== VIT_03s0088g00260, Serine carboxypeptidase-like 18, Vitis vinifera ==

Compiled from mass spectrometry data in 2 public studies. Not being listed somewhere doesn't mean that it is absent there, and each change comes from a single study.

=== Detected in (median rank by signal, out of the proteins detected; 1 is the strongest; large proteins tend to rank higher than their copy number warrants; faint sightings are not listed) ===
• leaf petiole (Vitis vinifera with Grapevine red blotch virus) | #400 of 4000 (1 study)
• berry skin | #210 of 1000 (1 study)
• berry skin (Vitis vinifera with Vitis berlandieri with Vitis riparia) | #230 of 1000 (1 study)
• leaf petiole | #500 of 3900 (1 study)
• berry skin (Vitis vinifera with Vitis labrusca) | #440 of 820 (1 study)